Title: Bos taurus GM2A Ganglioside GM2 activator

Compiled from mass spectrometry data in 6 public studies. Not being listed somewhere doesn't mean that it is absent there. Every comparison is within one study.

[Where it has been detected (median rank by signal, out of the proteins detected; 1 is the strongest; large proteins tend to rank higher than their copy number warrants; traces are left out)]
- blastocyst; no. 420 of 2300 (1 study)
- kidney; no. 630 of 5200 (1 study)
- vitreous humor; no. 600 of 1200 (1 study)
- testis; no. 1700 of 4400 (1 study)

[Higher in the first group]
- estrous cycle day >18 vs day 13-17 (regression), in corpus luteum of German Fleckvieh dairy cows: 3.4-fold (n=8)
- blastocyst vs 8-12 cell stage, in pools of 4 in vivo-developed embryos from Holstein donor cows: 15-fold (n=4)